Solute carrier family 25 member 34 (Slc25a34), Rattus norvegicus

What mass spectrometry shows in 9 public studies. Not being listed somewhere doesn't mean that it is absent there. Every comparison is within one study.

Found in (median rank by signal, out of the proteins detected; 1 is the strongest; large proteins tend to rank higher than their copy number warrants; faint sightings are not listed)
heart left ventricle | rank 1900 of 3400 (3 studies, 1800 to 2300)
right ventricle | rank 2500 of 5300 (1 study)
heart | rank 2400 of 4600 (5 studies, 1700 to 2700)
left ventricle | rank 2600 of 5400 (1 study)

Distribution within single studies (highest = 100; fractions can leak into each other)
right ventricle 100, left ventricle 88, right atrium 17, left atrium 12

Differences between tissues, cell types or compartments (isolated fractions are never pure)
left atrium vs left ventricle, in heart tissue of rats: 6.2-fold lower (n=3)
right atrium vs right ventricle, in heart tissue of rats: 5.3-fold lower (n=3)